VIT_11s0052g01710, Xylose isomerase, Vitis vinifera [D7SQ37]

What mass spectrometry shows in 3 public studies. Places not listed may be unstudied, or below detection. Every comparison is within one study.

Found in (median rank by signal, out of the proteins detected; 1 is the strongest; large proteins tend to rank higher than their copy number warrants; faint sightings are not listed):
- berry skin: no. 67 of 1000 (1 study)
- berry skin (Vitis vinifera with Vitis berlandieri with Vitis riparia): no. 140 of 1000 (1 study)
- berry skin (Vitis vinifera with Vitis labrusca): no. 170 of 820 (1 study)
- leaf petiole (Vitis vinifera with Grapevine red blotch virus): no. 450 of 4000 (1 study)
- leaf petiole: no. 480 of 3900 (1 study)
- berry mesocarp: no. 290 of 1400 (1 study)
- leaf (Vitis vinifera with Grapevine red blotch virus): no. 940 of 3000 (1 study)
- leaf: no. 1000 of 2900 (1 study)
- young leaf: no. 1000 of 2400 (1 study)
- young leaf (Vitis vinifera with Grapevine red blotch virus): no. 1100 of 2400 (1 study)

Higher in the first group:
- veraison vs pre-veraison, in berry mesocarp of Niagara Rosada grapevine: 1.5× (n=3)
- post-veraison vs pre-veraison, in berry mesocarp of Niagara Rosada grapevine: 1.8× (n=3)